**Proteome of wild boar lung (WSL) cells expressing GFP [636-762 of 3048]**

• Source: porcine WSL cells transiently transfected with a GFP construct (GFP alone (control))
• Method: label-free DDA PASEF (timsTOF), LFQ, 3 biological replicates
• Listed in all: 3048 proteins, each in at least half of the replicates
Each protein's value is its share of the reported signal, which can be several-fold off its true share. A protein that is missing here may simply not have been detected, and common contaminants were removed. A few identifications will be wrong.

id	name	share (%)	detected_in
ENSSSCP00000061817	ENSSSCG00000048439 RAS like proto-oncogene A - HGNC:9839	0.03	3/3
ENSSSCP00000059316	ENSSSCG00000017712 adaptor related protein complex 2 subunit beta 1 - VGNC Symbol VGNC:85385	0.03	3/3
ENSSSCP00000043342	ENSSSCG00000032067 of 1 Hsap:adenylate kinase 2 - HGNC:362	0.03	3/3
ENPP6	Glycerophosphocholine cholinephosphodiesterase ENPP6	0.03	3/3
ENSSSCP00000045828	ENSSSCG00000017047 clathrin interactor 1 - VGNC Symbol VGNC:86765	0.03	3/3
ENSSSCP00000019428	ENSSSCG00000021591 RNA binding motif protein 3 - NCBI gene (formerly Entrezgene) 100627807	0.03	3/3
ENSSSCP00000011182	ENSSSCG00000010495 aldehyde dehydrogenase 18 family member A1 - VGNC Symbol VGNC:85237	0.03	3/3
EIF2S1	Eukaryotic translation initiation factor 2 subunit 1	0.03	3/3
ENSSSCP00000010673	ENSSSCG00000032165 ATP synthase membrane subunit k - VGNC Symbol VGNC:85657	0.03	2/3
ENSSSCP00000021980	ENSSSCG00000027085 ubiquinol-cytochrome c reductase Rieske iron-sulfur polypeptide 1 - HGNC:12587	0.03	3/3
ENSSSCP00000051554	ENSSSCG00000032621 torsin 1A interacting protein 1 - VGNC Symbol VGNC:94317	0.03	3/3
ENSSSCP00000052481	ENSSSCG00000039843 importin 9 - VGNC Symbol VGNC:95913	0.03	3/3
ENSSSCP00000054678	ENSSSCG00000004123 utrophin - VGNC Symbol VGNC:103200	0.03	3/3
ENSSSCP00000052606	ENSSSCG00000032595 RAP1B member of RAS oncogene family - HGNC:9857	0.029	3/3
ENSSSCP00000021299	ENSSSCG00000022404 solute carrier family 3 member 2 - VGNC Symbol VGNC:93112	0.029	3/3
ENSSSCP00000018226	ENSSSCG00000017203 galactokinase 1 - VGNC Symbol VGNC:88326	0.029	3/3
ENSSSCP00000018721	ENSSSCG00000017667 peptidyl-tRNA hydrolase 2 - VGNC Symbol VGNC:91998	0.029	3/3
ENSSSCP00000013776	ENSSSCG00000012957 splicing factor 3b subunit 2 - VGNC Symbol VGNC:92771	0.029	3/3
ENSSSCP00000026257	ENSSSCG00000027946 major vault protein - VGNC Symbol VGNC:90491	0.029	3/3
ENSSSCP00000051912	ENSSSCG00000013022 glycogen phosphorylase muscle associated - VGNC Symbol VGNC:92020	0.029	3/3
ENSSSCP00000039122	ENSSSCG00000033299 filamin A - VGNC Symbol VGNC:88155	0.029	3/3
ENSSSCP00000053762	ENSSSCG00000000146 myosin heavy chain 11 - VGNC Symbol VGNC:90510	0.029	3/3
ENSSSCP00000065887	ENSSSCG00000016590 staphylococcal nuclease and tudor domain containing 1 - VGNC Symbol VGNC:93287	0.029	3/3
ENSSSCP00000044888	ENSSSCG00000024027 platelet activating factor acetylhydrolase 1b catalytic subunit 2 - VGNC Symbol VGNC:91151	0.029	3/3
ENSSSCP00000025968	ENSSSCG00000030149 calpain small subunit 1 - VGNC Symbol VGNC:96937	0.029	3/3
ENSSSCP00000052300	ENSSSCG00000028827 parvin alpha - VGNC Symbol VGNC:91185	0.029	3/3
ENSSSCP00000065998	ENSSSCG00000000743 FKBP prolyl isomerase 4 - VGNC Symbol VGNC:88147	0.029	3/3
ENSSSCP00000064571	ENSSSCG00000017168 septin 9 - VGNC Symbol VGNC:92726	0.029	3/3
ENSSSCP00000027746	ENSSSCG00000027294 CDV3 homolog - VGNC Symbol VGNC:86525	0.029	3/3
ENSSSCP00000062320	ENSSSCG00000015298 sorcin - VGNC Symbol VGNC:93457	0.029	3/3
ENSSSCP00000017606	ENSSSCG00000021652 LSM8 homolog U6 small nuclear RNA associated - VGNC Symbol VGNC:89877	0.029	3/3
ENSSSCP00000026194	ENSSSCG00000008289 methylenetetrahydrofolate dehydrogenase (NADP+ dependent) 2 methenyltetrahydrofolate cyclohydrolase - HGNC:7434	0.029	3/3
ENSSSCP00000014276	ENSSSCG00000013427 cold inducible RNA binding protein - NCBI gene (formerly Entrezgene) 100522851	0.029	3/3
ENSSSCP00000032330	ENSSSCG00000000104 DEAD-box helicase 17 - VGNC Symbol VGNC:103229	0.029	3/3
ENSSSCP00000012322	ENSSSCG00000011562 ER membrane protein complex subunit 3 - VGNC Symbol VGNC:87671	0.028	3/3
ENSSSCP00000011573	ENSSSCG00000010855 of 2 Hsap:pyrroline-5-carboxylate reductase 2 - HGNC:30262	0.028	3/3
ENSSSCP00000037726	ENSSSCG00000035564 minichromosome maintenance complex component 6 - VGNC Symbol VGNC:96416	0.028	3/3
ENSSSCP00000038233	ENSSSCG00000032914 mesencephalic astrocyte derived neurotrophic factor - VGNC Symbol VGNC:89973	0.028	3/3
ENSSSCP00000000667	ENSSSCG00000000635 mago homolog B exon junction complex subunit - HGNC:25504	0.028	3/3
ENSSSCP00000040903	ENSSSCG00000010795 NADH:ubiquinone oxidoreductase subunit AB1 - NCBI gene (formerly Entrezgene) 100312976	0.028	3/3
ENSSSCP00000036066	ENSSSCG00000040793 cathepsin D - NCBI gene (formerly Entrezgene) 494568	0.028	3/3
ENSSSCP00000008146	ENSSSCG00000007625 actin related protein 2/3 complex subunit 1B - VGNC Symbol VGNC:85537	0.028	3/3
ENSSSCP00000044578	ENSSSCG00000032835 transmembrane protein 268 - VGNC Symbol VGNC:94168	0.028	3/3
ENSSSCP00000040464	ENSSSCG00000027738 LRR binding FLII interacting protein 2 - VGNC Symbol VGNC:89858	0.028	3/3
ENSSSCP00000012365	ENSSSCG00000011601 LSM3 homolog U6 small nuclear RNA and mRNA degradation associated - NCBI gene (formerly Entrezgene) 100514071	0.028	3/3
ENSSSCP00000035370	ENSSSCG00000037455 NADH:ubiquinone oxidoreductase core subunit S8 - VGNC Symbol VGNC:90656	0.028	3/3
ENSSSCP00000000954	ENSSSCG00000000891 leukotriene A4 hydrolase - VGNC Symbol VGNC:89882	0.028	3/3
ENSSSCP00000052683	ENSSSCG00000022176 of 1 Hsap:parathymosin - HGNC:9629	0.028	3/3
ENSSSCP00000009590	ENSSSCG00000008986 septin 11 - VGNC Symbol VGNC:92720	0.028	3/3
ENSSSCP00000067114	ENSSSCG00000030260 profilin 2 - VGNC Symbol VGNC:91339	0.028	3/3
ENSSSCP00000032339	ENSSSCG00000037143 ubiquitin conjugating enzyme E2 L3 - NCBI gene (formerly Entrezgene) 100154268	0.028	3/3
ENSSSCP00000068188	ENSSSCG00000000406 prostaglandin E synthase 3 - VGNC Symbol VGNC:91952	0.028	3/3
ENSSSCP00000065758	ENSSSCG00000023643 pyruvate dehydrogenase E1 subunit alpha 1 - HGNC:8806	0.028	3/3
ENSSSCP00000052009	ENSSSCG00000011916 ATPase H+ transporting V1 subunit A - VGNC Symbol VGNC:85669	0.028	3/3
ENSSSCP00000043068	ENSSSCG00000039191 chromobox 5 - VGNC Symbol VGNC:86232	0.027	3/3
ENSSSCP00000047545	ENSSSCG00000033602 ubiquitin conjugating enzyme E2 K - VGNC Symbol VGNC:94646	0.027	3/3
ENSSSCP00000011432	ENSSSCG00000010723 acyl-CoA dehydrogenase short/branched chain - VGNC Symbol VGNC:97863	0.027	3/3
ENSSSCP00000045324	ENSSSCG00000038144 of 1 Hsap:myosin heavy chain 10 - HGNC:7568	0.027	3/3
ENSSSCP00000061162	ENSSSCG00000000361 CD63 molecule - VGNC Symbol VGNC:86424	0.027	3/3
ENSSSCP00000015251	ENSSSCG00000014337 eukaryotic translation termination factor 1 - VGNC Symbol VGNC:87800	0.027	3/3
ENSSSCP00000036049	ENSSSCG00000017759 aldolase fructose-bisphosphate C - VGNC Symbol VGNC:85246	0.027	3/3
PPP1CB	Serine/threonine-protein phosphatase PP1-beta catalytic subunit	0.027	3/3
ENSSSCP00000039517	ENSSSCG00000016434 Ras homolog mTORC1 binding - NCBI gene (formerly Entrezgene) 100516050	0.027	3/3
ENSSSCP00000006058	ENSSSCG00000005654 spectrin alpha non-erythrocytic 1 - VGNC Symbol VGNC:93434	0.027	3/3
ENSSSCP00000020836	ENSSSCG00000023128 insulin like growth factor 2 mRNA binding protein 1 - VGNC Symbol VGNC:99006	0.027	3/3
ENSSSCP00000054899	ENSSSCG00000016173 5-aminoimidazole-4-carboxamide ribonucleotide formyltransferase/IMP cyclohydrolase - VGNC Symbol VGNC:96449	0.027	3/3
ENSSSCP00000035363	ENSSSCG00000031115 CD70 molecule - VGNC Symbol VGNC:86426	0.027	3/3
ENSSSCP00000048730	ENSSSCG00000037777 emerin - VGNC Symbol VGNC:87675	0.027	3/3
ENSSSCP00000037356	ENSSSCG00000034723 pyrroline-5-carboxylate reductase 1 - VGNC Symbol VGNC:92018	0.026	3/3
ENSSSCP00000073343	ENSSSCG00000016323 COP9 signalosome subunit 8 - VGNC Symbol VGNC:96040	0.026	3/3
ENSSSCP00000046682	ENSSSCG00000015097 DEAD-box helicase 6 - VGNC Symbol VGNC:87233	0.026	3/3
ENSSSCP00000005241	ENSSSCG00000004870 carnosine dipeptidase 2 - VGNC Symbol VGNC:86812	0.026	3/3
ENSSSCP00000036626	ENSSSCG00000017273 proteasome 26S subunit non-ATPase 12 - VGNC Symbol VGNC:91920	0.026	3/3
ENSSSCP00000041895	ENSSSCG00000023304 serine/arginine repetitive matrix 2 - VGNC Symbol VGNC:93468	0.026	3/3
ENSSSCP00000014614	ENSSSCG00000013745 phenylalanyl-tRNA synthetase subunit alpha - VGNC Symbol VGNC:88014	0.026	3/3
ENSSSCP00000020162	ENSSSCG00000030369 tyrosyl-tRNA synthetase 1 - VGNC Symbol VGNC:98680	0.026	3/3
ENSSSCP00000033365	ENSSSCG00000011471 filamin B - VGNC Symbol VGNC:88156	0.026	3/3
ENSSSCP00000012383	ENSSSCG00000011620 RuvB like AAA ATPase 1 - VGNC Symbol VGNC:92521	0.026	3/3
ENSSSCP00000018460	ENSSSCG00000017421 ATP citrate lyase - VGNC Symbol VGNC:85014	0.026	3/3
ENSSSCP00000051430	ENSSSCG00000036658 proteasome 26S subunit non-ATPase 8 - VGNC Symbol VGNC:98544	0.026	3/3
ENSSSCP00000036857	ENSSSCG00000015689 aspartyl-tRNA synthetase 1 - VGNC Symbol VGNC:96140	0.026	3/3
ATP5MF	ATP synthase F(0) complex subunit f, mitochondrial	0.026	3/3
ENSSSCP00000010768	ENSSSCG00000010095 CRK like proto-onco adaptor protein - VGNC Symbol VGNC:86997	0.026	3/3
ENSSSCP00000073806	ENSSSCG00000009914 of 1 Hsap:calcium binding protein 1 - HGNC:1384	0.026	3/3
ENSSSCP00000037760	ENSSSCG00000009192 PDZ and LIM domain 5 - VGNC Symbol VGNC:91284	0.026	3/3
ENSSSCP00000042411	ENSSSCG00000039894 descr. not available	0.026	3/3
ENSSSCP00000035815	ENSSSCG00000036257 eukaryotic translation elongation factor 1 epsilon 1 - NCBI gene (formerly Entrezgene) 100155141	0.026	3/3
ENSSSCP00000062444	ENSSSCG00000027907 basigin - VGNC Symbol VGNC:99594	0.026	3/3
ARPP19	cAMP-regulated phosphoprotein 19	0.026	3/3
ENSSSCP00000022052	ENSSSCG00000020926 succinate dehydrogenase complex iron sulfur subunit B - VGNC Symbol VGNC:92659	0.026	3/3
ENSSSCP00000029701	ENSSSCG00000003520 cell division cycle 42 - NCBI gene (formerly Entrezgene) 780428	0.026	3/3
ENSSSCP00000061526	ENSSSCG00000023984 ribosomal L1 domain containing 1 - VGNC Symbol VGNC:92477	0.026	3/3
ENSSSCP00000001143	ENSSSCG00000001073 thiopurine S-methyltransferase - VGNC Symbol VGNC:94340	0.026	3/3
ENSSSCP00000058197	ENSSSCG00000033450 PDGFA associated protein 1 - VGNC Symbol VGNC:91239	0.026	3/3
PPP2CA	Serine/threonine-protein phosphatase 2A catalytic subunit alpha isoform	0.025	3/3
ENSSSCP00000007744	ENSSSCG00000007272 charged multivesicular body protein 4B - HGNC:16171	0.025	3/3
ENSSSCP00000053421	ENSSSCG00000007309 RNA binding motif protein 39 - VGNC Symbol VGNC:95711	0.025	3/3
ENSSSCP00000037581	ENSSSCG00000040904 claudin 1 - NCBI gene (formerly Entrezgene) 100625166	0.025	3/3
ENSSSCP00000031421	ENSSSCG00000038954 perilipin 3 - VGNC Symbol VGNC:91559	0.025	3/3
ENSSSCP00000003916	ENSSSCG00000003612 eukaryotic translation initiation factor 3 subunit I - VGNC Symbol VGNC:97046	0.025	3/3
ENSSSCP00000001634	ENSSSCG00000001505 prefoldin subunit 6 - NCBI gene (formerly Entrezgene) 100152995	0.025	3/3
ENSSSCP00000037259	ENSSSCG00000040706 drebrin 1 - VGNC Symbol VGNC:87164	0.025	3/3
ENSSSCP00000046525	ENSSSCG00000025323 splicing factor 3b subunit 3 - VGNC Symbol VGNC:92772	0.025	3/3
ENSSSCP00000037567	ENSSSCG00000010253 hexokinase 1 - VGNC Symbol VGNC:88892	0.025	3/3
LAP3	Cytosol aminopeptidase	0.025	3/3
ENSSSCP00000067775	ENSSSCG00000030053 archain 1 - VGNC Symbol VGNC:85443	0.025	3/3
ENSSSCP00000010805	ENSSSCG00000010132 catechol-O-methyltransferase - NCBI gene (formerly Entrezgene) 100155530	0.025	3/3
ENSSSCP00000002990	ENSSSCG00000002771 enhancer of mRNA decapping 4 - VGNC Symbol VGNC:87544	0.025	3/3
ENSSSCP00000025060	ENSSSCG00000021977 of 1 Hsap:glycerol-3-phosphate dehydrogenase 1 like - HGNC:28956	0.025	3/3
ENSSSCP00000043380	ENSSSCG00000004049 acetyl-CoA acetyltransferase 2 - VGNC Symbol VGNC:85005	0.025	3/3
ENSSSCP00000049444	ENSSSCG00000012955 kinesin light chain 2 - VGNC Symbol VGNC:89486	0.025	3/3
ENSSSCP00000058651	ENSSSCG00000015769 signal peptidase complex subunit 3 - VGNC Symbol VGNC:96119	0.025	3/3
CSNK2B	Casein kinase II subunit beta	0.025	3/3
ENSSSCP00000026125	ENSSSCG00000035570 descr. not available	0.025	3/3
ENSSSCP00000033192	ENSSSCG00000000870 ADP ribosylation factor like GTPase 1 - VGNC Symbol VGNC:85513	0.025	3/3
ENSSSCP00000038583	ENSSSCG00000025455 RAS like proto-onco B - VGNC Symbol VGNC:96529	0.025	3/3
ENSSSCP00000009776	ENSSSCG00000035622 ubiquitin conjugating enzyme E2 D3 - NCBI gene (formerly Entrezgene) 780418	0.025	2/3
ENSSSCP00000033455	ENSSSCG00000038156 transmembrane p24 trafficking protein 7 - NCBI gene (formerly Entrezgene) 100522183	0.025	3/3
ENSSSCP00000032320	ENSSSCG00000040273 descr. not available	0.025	3/3
ENSSSCP00000029386	ENSSSCG00000026806 DExH-box helicase 9 - VGNC Symbol VGNC:87299	0.025	3/3
ENSSSCP00000066491	ENSSSCG00000013856 adaptor related protein complex 1 subunit mu 1 - VGNC Symbol VGNC:85380	0.024	3/3
ENSSSCP00000049424	ENSSSCG00000034012 caspase 3 - NCBI gene (formerly Entrezgene) 397244	0.024	3/3
ENSSSCP00000046499	ENSSSCG00000013747 RAD23 homolog A nucleotide excision repair protein - VGNC Symbol VGNC:92055	0.024	2/3
ENSSSCP00000073925	ENSSSCG00000028420 eukaryotic translation initiation factor 4E - VGNC Symbol VGNC:87626	0.024	3/3
ENSSSCP00000050051	ENSSSCG00000040735 dimethylarginine dimethylaminohydrolase 1 - VGNC Symbol VGNC:87200	0.024	3/3
ENSSSCP00000070653	ENSSSCG00000000379 extended synaptotagmin 1 - VGNC Symbol VGNC:87796	0.024	3/3
ENSSSCP00000036518	ENSSSCG00000004199 erythrocyte membrane protein band 4.1 like 2 - VGNC Symbol VGNC:87723	0.024	3/3